XP_003357187.1 (protein kinase C delta-binding protein), Sus scrofa

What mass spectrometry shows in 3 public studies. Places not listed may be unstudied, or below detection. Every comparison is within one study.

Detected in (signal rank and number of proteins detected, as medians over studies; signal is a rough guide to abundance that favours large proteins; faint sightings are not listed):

- muscle satellite cells; #480 of 2700 (1 study)
- skeletal muscle; #900 of 1800 (2 studies, 830 to 960)
- skeletal muscle (thigh); #970 of 1700 (1 study)
- skeletal muscle (upper arm); #930 of 1600 (1 study)

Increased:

- satellite cells isolated from skeletal muscle of 3-day-old pigs and expanded in culture | differentiated vs proliferating, DMD | 1.7-fold (n=4)